## qdpra, Dihydropteridine reductase, Danio rerio

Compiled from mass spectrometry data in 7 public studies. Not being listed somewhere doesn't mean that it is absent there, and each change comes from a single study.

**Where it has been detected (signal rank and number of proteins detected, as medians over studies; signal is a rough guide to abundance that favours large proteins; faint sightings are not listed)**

• liver: rank 580 of 3000 (2 studies, 470 to 680)
• PAC2 cells: rank 850 of 6400 (1 study)
• embryo: rank 270 of 480 (1 study)
• gastrointestinal tract: rank 690 of 1700 (1 study)
• larval trunk: rank 1600 of 5700 (1 study)

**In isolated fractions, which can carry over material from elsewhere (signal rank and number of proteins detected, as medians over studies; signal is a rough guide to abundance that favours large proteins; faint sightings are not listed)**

• lens, cortex: rank 480 of 1600 (1 study)

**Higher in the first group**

• zebrafish PAC2 embryonic cell line cultured cells; day 18 (early stationary phase) vs day 7 (mid-exponential phase): 1.6-fold (n=3)